== Lysozyme-like protein 6 (Lyzl6), Mus musculus ==

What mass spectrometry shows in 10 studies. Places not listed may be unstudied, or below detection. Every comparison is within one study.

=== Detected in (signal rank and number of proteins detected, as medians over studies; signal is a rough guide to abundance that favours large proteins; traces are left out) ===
  sperm: rank 91 of 4200 (3 studies, 83 to 700)
  round spermatids: rank 1900 of 6100 (2 studies, 1000 to 2800)
  testis: rank 2400 of 4400 (5 studies, 950 to 3100)

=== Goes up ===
  round spermatids vs late diplotene spermatocytes, in sorted male germ cells from mouse testis: quantified only in Round spermatids (n=3)

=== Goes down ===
  human aromatase overexpression (AROM+) vs wild type, in testis of 11-month-old male mice: 2.9× (n=3)